## rg Neurobeachin, Drosophila melanogaster [Q9W4E2]

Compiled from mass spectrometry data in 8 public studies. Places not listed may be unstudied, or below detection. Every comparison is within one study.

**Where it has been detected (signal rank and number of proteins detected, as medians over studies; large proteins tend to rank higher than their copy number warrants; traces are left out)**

head | rank 1300 of 5300 (3 studies, 1200 to 2700)
midgut | rank 810 of 1900 (2 studies, 560 to 1100)
larva | rank 1900 of 5100 (2 studies, 1700 to 2100)
prepupa | rank 2500 of 6900 (1 study)

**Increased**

fat body of third instar Drosophila melanogaster larvae; POLγ exonuclease-deficient mtDNA mutator vs tamas wild-type control: 3.6x (n=4)

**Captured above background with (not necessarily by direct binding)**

streptavidin pull-downs of biotinylated proteins from flies with pan-neuronal expression of TurboID-Rab2; active TurboID-Rab2 Q65L vs inactive TurboID-Rab2 S20N: 9.1x (n=4)